# Mus musculus Six4, Homeobox protein SIX4 [Q61321]

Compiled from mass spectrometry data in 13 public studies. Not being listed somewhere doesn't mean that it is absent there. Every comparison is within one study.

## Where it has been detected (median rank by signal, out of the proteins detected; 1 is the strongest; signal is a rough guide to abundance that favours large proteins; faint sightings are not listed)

- primary myoblasts  rank 3400 of 6000 (1 study)
- C2C12 cells  rank 4000 of 7200 (1 study)
- somites  rank 4400 of 7500 (1 study)
- anterior presomitic mesoderm  rank 4500 of 7500 (1 study)
- MH22a cells  rank 4200 of 6300 (1 study)
- embryonic stem cells  rank 4800 of 7200 (5 studies, 4300 to 4900)
- ML-1 cells  rank 4800 of 7000 (1 study)
- posterior presomitic mesoderm  rank 5100 of 7400 (1 study)

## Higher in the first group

- 24 h of epiblast-like cell induction vs untreated — mouse embryonic stem cells (E14TG2a) differentiated towards epiblast-like cells — 1.9x (n=4)
- 48 h of epiblast-like cell induction vs untreated — mouse embryonic stem cells (E14TG2a) differentiated towards epiblast-like cells — 2.4x (n=4)
- 48 h vs 0 h — mouse embryonic stem cell-derived gastruloids — 2.6x (n=3)

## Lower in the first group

- Ctu1 knockout vs control, both with 50 nM rapamycin — mouse EPP2 pancreatic cancer cells with doxycycline-induced Cas9 — 2x (n=5)
- Elp3 knockout vs control, both with 50 nM rapamycin — mouse EPP2 pancreatic cancer cells with doxycycline-induced Cas9 — 2x (n=5)

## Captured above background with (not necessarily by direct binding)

- BirA*-LSD1 pull-down vs BirA*-NLS, retinoic acid for 24 h — streptavidin pull-downs from mouse embryonic stem cells stably expressing BirA* fusion proteins — 5.1x (n=4)
- BirA*-LSD1 pull-down vs BirA*-NLS, retinoic acid for 66 h — streptavidin pull-downs from mouse embryonic stem cells stably expressing BirA* fusion proteins — 3.9x (n=4)